# HDA1 (Histone deacetylase HDA1), Saccharomyces cerevisiae

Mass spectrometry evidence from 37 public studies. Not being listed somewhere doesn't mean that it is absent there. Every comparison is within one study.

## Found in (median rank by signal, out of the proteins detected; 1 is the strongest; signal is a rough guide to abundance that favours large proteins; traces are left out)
  cultured cells — no. 1900 of 3900 (35 studies, middle half 1800 to 2400)

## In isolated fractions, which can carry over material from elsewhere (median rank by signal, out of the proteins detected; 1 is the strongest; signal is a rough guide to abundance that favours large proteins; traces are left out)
  cultured cells, nucleus — no. 600 of 3400 (1 study)

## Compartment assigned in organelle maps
  nucleus — yeast cells

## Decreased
  soluble fraction of Saccharomyces cerevisiae cultures | 46 °C for 30 min vs 25 °C | 6.5× (n=3)